Title: APZ42_014946 – Non-specific serine/threonine protein kinase, Daphnia magna [A0A0P5W9L4]

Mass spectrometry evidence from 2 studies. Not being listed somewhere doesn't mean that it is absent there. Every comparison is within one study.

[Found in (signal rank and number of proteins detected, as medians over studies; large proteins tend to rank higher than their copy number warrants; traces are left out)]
whole organism — rank 1100 of 2300 (1 study)
gut — rank 2000 of 5000 (1 study)
whole body — rank 2400 of 4400 (1 study)